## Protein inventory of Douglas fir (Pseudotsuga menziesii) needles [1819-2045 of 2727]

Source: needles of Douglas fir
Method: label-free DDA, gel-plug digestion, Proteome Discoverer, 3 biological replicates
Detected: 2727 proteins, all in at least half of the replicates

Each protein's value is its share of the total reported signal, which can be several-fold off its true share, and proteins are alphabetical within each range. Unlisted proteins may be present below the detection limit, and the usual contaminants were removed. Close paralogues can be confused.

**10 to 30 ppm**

| Id | Description |
| --- | --- |
| CAS1_BOVIN |  |
| K1HB_HUMAN |  |
| PSME_00000013-RA | G-type lectin S-receptor-like serine/threonine-protein kinase At1g34300 |
| PSME_00000113-RA | pyridoxal biosynthesis protein PDX2 |
| PSME_00000168-RA | villin-3 |
| PSME_00000477-RA | chaperone protein ClpB1 |
| PSME_00000494-RA | probable aminotransferase TAT2 isoform X2 |
| PSME_00000508-RA | elongation factor G-2, mitochondrial |
| PSME_00000529-RA | putative transcription elongation factor SPT5 homolog 1 |
| PSME_00000600-RA | COP9 signalosome complex subunit 6a |
| PSME_00000952-RA | 2-alkenal reductase (NADP(+)-dependent)-like |
| PSME_00000974-RA | signal recognition particle receptor subunit beta-like |
| PSME_00001044-RA | topless-related protein 1 isoform X1 |
| PSME_00001141-RA | cystatin-1 isoform X1 |
| PSME_00001475-RA | T-complex protein 1 subunit zeta |
| PSME_00001635-RA | nucleolar GTP-binding protein, putative |
| PSME_00001820-RA | probable transaldolase |
| PSME_00001836-RA | serine/threonine-protein kinase TNNI3K-like |
| PSME_00001854-RA | 28 kDa ribonucleoprotein, chloroplastic isoform X2 |
| PSME_00002107-RA | DNA replication licensing factor MCM3 |
| PSME_00002333-RA | probable carboxylesterase 15 |
| PSME_00002570-RA | transcription factor BTF3 homolog 4 |
| PSME_00002733-RA | linoleate 9S-lipoxygenase 6-like |
| PSME_00002763-RA | ras-related protein Rab7-like |
| PSME_00002768-RA | 5-methyltetrahydropteroyltriglutamate--homocysteine methyltransferase 1 |
| PSME_00002857-RA | putative receptor-like protein kinase At4g00960 |
| PSME_00002859-RA | elongation factor Ts, mitochondrial |
| PSME_00002982-RA | Uncharacterized protein L484_022390 |
| PSME_00003063-RA | transcription elongation factor SPT6 |
| PSME_00003116-RA | aromatic amino acid hydroxylase, partial |
| PSME_00003132-RA | stem-specific protein TSJT1 |
| PSME_00003498-RA | protein MEMO1 homolog |
| PSME_00004073-RA | Trypsin family protein |
| PSME_00004104-RA | GTP-binding protein YPTM2 |
| PSME_00004113-RA | 4-hydroxy-tetrahydrodipicolinate reductase 2, chloroplastic |
| PSME_00004199-RA | calcium-dependent protein kinase 1-like |
| PSME_00004217-RA | mannosyl-oligosaccharide 1,2-alpha-mannosidase MNS3 isoform X2 |
| PSME_00004521-RA | protein DCL, chloroplastic-like |
| PSME_00004541-RA | Purple acid phosphatase precursor, putative |
| PSME_00004714-RA | glutamate decarboxylase 1-like |
| PSME_00004838-RA | vacuolar ATP synthase subunit C, putative |
| PSME_00004841-RA | protein PEROXIN-4 isoform X1 |
| PSME_00004895-RA | phosphomethylpyrimidine synthase, chloroplastic isoform X1 |
| PSME_00005056-RA | CO(2)-response secreted protease |
| PSME_00005145-RA | ultraviolet-B receptor UVR8 |
| PSME_00005505-RA | nitrile-specifier protein 5 |
| PSME_00005887-RA | laccase-12 |
| PSME_00005898-RA | probable prolyl 4-hydroxylase 6 |
| PSME_00005921-RA | isoleucyl-tRNA synthetase family protein |
| PSME_00006060-RA | nudix hydrolase 19, chloroplastic |
| PSME_00006062-RA | 116 kDa U5 small nuclear ribonucleoprotein component |
| PSME_00006539-RA | ran-binding protein 10 isoform X1 |
| PSME_00006693-RA | putative transferase CAF17 homolog, mitochondrial isoform X1 |
| PSME_00006762-RA | short-chain dehydrogenase reductase 2a-like |
| PSME_00006970-RA | eukaryotic peptide chain release factor subunit 1-3 |
| PSME_00006978-RA | nucleolin |
| PSME_00007049-RA | ADP,ATP carrier protein 1, mitochondrial-like |
| PSME_00007384-RA | dihydroflavonol-4-reductase-like |
| PSME_00007744-RA | probable inactive receptor kinase At5g10020 |
| PSME_00008017-RA | poly(rC)-binding protein 1 isoform X1 |
| PSME_00008211-RA | histone H2A.1 |
| PSME_00009108-RA | dynamin-related protein 3A |
| PSME_00009246-RA | probable glucan 1,3-alpha-glucosidase |
| PSME_00009293-RA | histone H1 linker |
| PSME_00009333-RA | UBP1-associated protein 2B-like |
| PSME_00009567-RA | dynamin-related protein 3A |
| PSME_00009589-RA | acyl-CoA-binding domain-containing protein 4-like isoform X2 |
| PSME_00009823-RA | UDP-glycosyltransferase 74F2-like |
| PSME_00009929-RA | protein pleiotropic regulatory locus 1 |
| PSME_00010161-RA | kinesin-1 |
| PSME_00010711-RA | glutathione S-transferase F10-like |
| PSME_00011062-RA | NEDD8-activating enzyme E1 catalytic subunit |
| PSME_00011086-RA | 60S ribosomal protein L7a |
| PSME_00011131-RA | acetolactate synthase 3, chloroplastic |
| PSME_00011872-RA | Fatty acid biosynthesis 1 isoform 1 |
| PSME_00012389-RA | phosphomannomutase-like isoform X2 |
| PSME_00012649-RA | laccase-13 |
| PSME_00012769-RA | 2-alkenal reductase (NADP(+)-dependent)-like |
| PSME_00012895-RA | purple acid phosphatase 15 |
| PSME_00013004-RA |  |
| PSME_00013198-RA | probable inactive serine/threonine-protein kinase scy1 |
| PSME_00013743-RA | developmentally-regulated G-protein 3 |
| PSME_00013780-RA | pto-interacting protein 1 |
| PSME_00013820-RA | DEAD-box ATP-dependent RNA helicase 7 |
| PSME_00014205-RA | branched-chain amino acid aminotransferase, putative |
| PSME_00014407-RA | serine/threonine-protein phosphatase BSL1, partial |
| PSME_00014451-RA | protein argonaute 2-like |
| PSME_00014937-RA | protein ASPARTIC PROTEASE IN GUARD CELL 2-like |
| PSME_00014992-RA | NAD(P)-binding Rossmann-fold superfamily protein isoform 2, partial |
| PSME_00015027-RA | phosphoglucan phosphatase DSP4, amyloplastic |
| PSME_00015352-RA | proteasome subunit alpha |
| PSME_00015718-RA | 3-isopropylmalate dehydrogenase 2, chloroplastic |
| PSME_00015720-RA | peroxisomal membrane protein 11C-like |
| PSME_00016087-RA | thaumatin-like protein |
| PSME_00016677-RA | Eukaryotic translation initiation factor-related, putative isoform 3 |
| PSME_00016773-RA | transcription initiation factor IIB |
| PSME_00016793-RA | T-complex protein 1 subunit alpha |
| PSME_00016794-RA | T-complex protein 1 subunit alpha |
| PSME_00017072-RA | proteasome subunit alpha type, putative |
| PSME_00017110-RA | tRNA-dihydrouridine(47) synthase |
| PSME_00017177-RA | dynamin-related protein 3A |
| PSME_00017326-RA | ATP-sulfurylase 3, chloroplastic |
| PSME_00018015-RA | caffeic acid 3-O-methyltransferase |
| PSME_00018060-RA | programmed cell death protein 4-like |
| PSME_00018254-RA | oleoyl-acyl carrier protein thioesterase, chloroplastic |
| PSME_00018978-RA | probable methionine--tRNA ligase |
| PSME_00019009-RA | LETM1 and EF-hand domain-containing protein 1, mitochondrial |
| PSME_00019243-RA | GMP synthase |
| PSME_00019362-RA | ubiquitin carboxyl-terminal hydrolase isozyme L3 isoform X1 |
| PSME_00019474-RA | protein WEAK CHLOROPLAST MOVEMENT UNDER BLUE LIGHT 1-like |
| PSME_00019776-RA | aspartic proteinase nepenthesin-1-like |
| PSME_00019943-RA | zeaxanthin epoxidase, chloroplastic |
| PSME_00020210-RA | putative glucose-6-phosphate 1-epimerase |
| PSME_00020215-RA | 6-phosphogluconate dehydrogenase, decarboxylating 1, chloroplastic-like isoform X3 |
| PSME_00020288-RA | uridine kinase-like protein 1, chloroplastic |
| PSME_00020361-RA | Neutral/alkaline non-lysosomal ceramidase isoform 2 |
| PSME_00020471-RA | 40S ribosomal protein S6 |
| PSME_00020553-RA | phenazine biosynthesis-like domain-containing protein 2 isoform X2 |
| PSME_00020572-RA | hydrolase, NUDIX family protein |
| PSME_00020689-RA | lysosomal beta glucosidase |
| PSME_00020842-RA | probable phosphoribosylformylglycinamidine synthase, chloroplastic/mitochondrial |
| PSME_00020973-RA | random slug protein 5-like |
| PSME_00021084-RA | cysteine proteinase RD21a-like |
| PSME_00021229-RA | anthocyanidin reductase |
| PSME_00021543-RA | serine carboxypeptidase 1 |
| PSME_00022060-RA | UDP-glucuronic acid decarboxylase 6-like |
| PSME_00022125-RA | 12-oxophytodienoate reductase 2-like isoform X1 |
| PSME_00022277-RA | 2-oxoglutarate (2OG) and Fe(II)-dependent oxygenase superfamily protei |
| PSME_00022612-RA | dolichyl-diphosphooligosaccharide--protein glycosyltransferase subunit 1A |
| PSME_00022879-RA | myosin heavy chain, skeletal muscle |
| PSME_00023654-RA | alpha-galactosidase |
| PSME_00023822-RA | serine/threonine-protein kinase SAPK1 isoform X2 |
| PSME_00024124-RA | 7-deoxyloganetin glucosyltransferase-like |
| PSME_00024264-RA | 1,4-alpha-glucan-branching enzyme 1, chloroplastic/amyloplastic-like isoform X1 |
| PSME_00025010-RA | leucine--tRNA ligase, cytoplasmic |
| PSME_00025182-RA | Mitochondrial glycoprotein family protein, putative isoform 1 |
| PSME_00025607-RA | calcium-transporting ATPase 4, endoplasmic reticulum-type |
| PSME_00025838-RA | proliferating cell nuclear antigen |
| PSME_00025971-RA | methionine aminopeptidase 1A |
| PSME_00026591-RA | not_annotated |
| PSME_00026856-RA | prostaglandin E synthase 2 |
| PSME_00027645-RA |  |
| PSME_00027723-RA | aldehyde dehydrogenase family 3 member H1-like isoform X2 |
| PSME_00028583-RA | 60S ribosomal protein L38 |
| PSME_00028912-RA | serine carboxypeptidase-like 45 |
| PSME_00029203-RA | ABC transporter I family member 20 isoform X1 |
| PSME_00029274-RA | 70 kDa peptidyl-prolyl isomerase-like isoform X1 |
| PSME_00029548-RA | isoamylase-type starch debranching enzyme |
| PSME_00029555-RA | folic acid synthesis protein fol1-like isoform X3 |
| PSME_00030267-RA | ribose-phosphate pyrophosphokinase 1 |
| PSME_00030435-RA | allantoate deiminase |
| PSME_00030854-RA | (-)-camphene/tricyclene synthase, chloroplastic-like isoform X2 |
| PSME_00031168-RA | T-complex protein 1 subunit epsilon-like |
| PSME_00031252-RA | hypersensitive-induced response protein 1 |
| PSME_00031690-RA | transcription factor BTF3 homolog 4-like isoform X1 |
| PSME_00032204-RA | serine hydroxymethyltransferase 3, chloroplastic-like |
| PSME_00032253-RA | soluble inorganic pyrophosphatase 1 isoform X1 |
| PSME_00032374-RA | UDP-D-apiose/UDP-D-xylose synthase 2 |
| PSME_00032518-RA | thaumatin-like protein 1 |
| PSME_00032578-RA | cinnamoyl-CoA reductase 1-like |
| PSME_00032582-RA | long chain base biosynthesis protein 2a |
| PSME_00032764-RA | glutathione S-transferase U17 |
| PSME_00033802-RA | clavaminate synthase-like protein At3g21360 |
| PSME_00034714-RA | DEAD-box ATP-dependent RNA helicase 2 |
| PSME_00034752-RA | protein phosphatase methylesterase 1 isoform X2 |
| PSME_00035171-RA | probable UMP/CMP kinase 3 isoform X1 |
| PSME_00035590-RA | PTI1-like tyrosine-protein kinase 1 isoform X1 |
| PSME_00035616-RA | desumoylating isopeptidase 1-like |
| PSME_00035623-RA | vacuolar protein sorting-associated protein 27 isoform X1 |
| PSME_00035705-RA | arginine biosynthesis bifunctional protein ArgJ, chloroplastic |
| PSME_00035744-RA | Fe superoxide dismutase 2 isoform 2, partial |
| PSME_00035961-RA | serine/arginine-rich splicing factor RS41 isoform X2 |
| PSME_00036218-RA | RNA polymerase II-associated protein 3 isoform X2 |
| PSME_00036688-RA |  |
| PSME_00037078-RA | D-amino-acid transaminase, chloroplastic |
| PSME_00037181-RA | programmed cell death protein 4 |
| PSME_00037876-RA | cell wall integrity protein scw1 |
| PSME_00037989-RA | serine/threonine-protein kinase SRK2E isoform X2 |
| PSME_00038080-RA | granule-bound starch synthase 1, chloroplastic/amyloplastic-like isoform X3 |
| PSME_00038346-RA | leukotriene A-4 hydrolase homolog |
| PSME_00038438-RA | zeatin O-glucosyltransferase-like |
| PSME_00039135-RA | alpha-soluble NSF attachment protein-like |
| PSME_00039171-RA | haloacid dehalogenase-like hydrolase domain-containing protein 3 |
| PSME_00039391-RA | lipase-like PAD4 |
| PSME_00039652-RA | LOW QUALITY PROTEIN: transcription initiation factor IIF subunit alpha-like |
| PSME_00039725-RA | mannan endo-1,4-beta-mannosidase 7 |
| PSME_00039738-RA | cytochrome P450 CYP736A12-like |
| PSME_00040089-RA | neutral alpha-glucosidase C-like |
| PSME_00040617-RA | protein fluG isoform X3 |
| PSME_00041395-RA |  |
| PSME_00041897-RA | Bifunctional aspartokinase/homoserine dehydrogenase |
| PSME_00041976-RA | dihydropyrimidinase |
| PSME_00042893-RA | isoflavone reductase-like protein |
| PSME_00042913-RA | DPP6 N-terminal domain-like protein |
| PSME_00043263-RA | protein PMR5 |
| PSME_00043533-RA | protein EXORDIUM-like 2 |
| PSME_00043770-RA | ADP-ribosylation factor-like protein 8B |
| PSME_00044646-RA |  |
| PSME_00044683-RA | ran-binding protein 10-like isoform X2 |
| PSME_00044892-RA | splicing factor 3B subunit 3 |
| PSME_00044995-RA | activator of 90 kDa heat shock protein ATPase homolog |
| PSME_00045010-RA | thioredoxin reductase NTRC |
| PSME_00045638-RA | 60S ribosomal protein L13-1 |
| PSME_00046440-RA | RNA polymerase II transcriptional coactivator KIWI |
| PSME_00046482-RA | phosphoenolpyruvate carboxylase 4 isoform X2 |
| PSME_00047423-RA | auxin-repressed 12.5 kDa protein-like |
| PSME_00047697-RA | ubiquitin-conjugating enzyme E2 27 isoform X1 |
| PSME_00047875-RA | putative phosphatidylglycerol/phosphatidylinositol transfer protein DDB_G0282179 |
| PSME_00048381-RA | glycine-rich RNA-binding protein 3, mitochondrial-like |
| PSME_00048429-RA | magnesium-protoporphyrin IX monomethyl ester |
| PSME_00049447-RA | elongation factor 1-alpha, putative |
| PSME_00050511-RA | eukaryotic translation initiation factor 3 subunit C |
| PSME_00051006-RA | 24-methylene lophenol C-24 methyltransferase |
| PSME_00051129-RA | ubiquitin carboxyl-terminal hydrolase isozyme L5-like |
| PSME_00051263-RA | homogentisate 1,2-dioxygenase |
| PSME_00051936-RA | IAA-amino acid hydrolase ILR1-like 6 |
| PSME_00052009-RA | truncated FRIGIDA-like protein 1 |
| PSME_00052049-RA | 6,7-dimethyl-8-ribityllumazine synthase, chloroplastic |
| PSME_00052271-RA | 7-deoxyloganetin glucosyltransferase-like |
| PSME_00052601-RA | methyl-CpG-binding domain-containing protein 11-like |
| PSME_00052836-RA | aspartic proteinase nepenthesin-1-like |
| PSME_00053489-RA | Uncharacterized protein isoform 2 |
| PSME_00053760-RA | thebaine 6-O-demethylase |
| PSME_00053816-RA | Nucleic acid-binding, OB-fold-like protein |
| PSME_00055987-RA | putative GDP-L-fucose synthase 2 |
| PSME_00056534-RA | aspartic proteinase nepenthesin-2-like |
| PSME_00057057-RA | serine carboxypeptidase-like enzyme |